Title: A0A287JSC0 3-isopropylmalate dehydrogenase in Hordeum vulgare

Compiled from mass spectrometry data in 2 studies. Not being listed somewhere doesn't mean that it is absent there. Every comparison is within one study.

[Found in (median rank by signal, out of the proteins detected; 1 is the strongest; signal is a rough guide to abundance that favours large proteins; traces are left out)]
* root tip; #1500 of 3900 (1 study)
* shoot; #1100 of 1800 (1 study)

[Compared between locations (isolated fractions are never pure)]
* shoot vs root, untreated [Hordeum vulgare]: quantified only in shoot control (n=3)